**Danio rerio Si:dkey-105h12.2 (si:dkey-105h12.2) [X1WBT0]**

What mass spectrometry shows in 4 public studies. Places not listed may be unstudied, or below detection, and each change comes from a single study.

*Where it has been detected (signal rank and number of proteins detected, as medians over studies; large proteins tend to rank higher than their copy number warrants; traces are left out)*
heart	no. 630 of 1200 (1 study)
eye	no. 1400 of 2700 (1 study)
larva	no. 2700 of 6000 (1 study)
larval trunk	no. 3200 of 5700 (1 study)